## Isocitrate dehydrogenase [NAD] subunit 1, mitochondrial (idh1) in Schizosaccharomyces pombe

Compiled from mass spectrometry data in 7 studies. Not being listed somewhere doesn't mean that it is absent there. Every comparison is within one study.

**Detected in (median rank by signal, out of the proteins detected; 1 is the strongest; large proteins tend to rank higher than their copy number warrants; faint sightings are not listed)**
cultured cells — rank 600 of 1800 (4 studies, 500 to 650)

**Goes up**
thiamine (4 h, slp1 repression) vs 0 h — fission yeast p41-nmt1:slp1 cells grown in EMM — 1.5x (n=4)
thiamine (5 h, slp1 repression) vs 0 h — fission yeast p41-nmt1:slp1 cells grown in EMM — 1.6x (n=4)
thiamine (6 h, slp1 repression) vs 0 h — fission yeast p41-nmt1:slp1 cells grown in EMM — 1.5x (n=4)
phosphate-free medium for 4 h vs before starvation — Schizosaccharomyces pombe whole-cell lysates — 1.4x
phosphate-free medium for 8 h vs before starvation — Schizosaccharomyces pombe whole-cell lysates — 2.1x
phosphate-free medium for 12 h vs before starvation — Schizosaccharomyces pombe whole-cell lysates — 2.5x
phosphate-free medium for 24 h vs before starvation — Schizosaccharomyces pombe whole-cell lysates — 3.5x
phosphate starvation for 12 h vs phosphate-replete medium — culture medium of Schizosaccharomyces pombe cells grown in defined synthetic medium for 12 h — 2.8x (n=3)

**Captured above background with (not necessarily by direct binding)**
Epe1-GFP pull-down vs untagged control — anti-GFP pull-downs from Schizosaccharomyces pombe cells — 2.7x (n=3)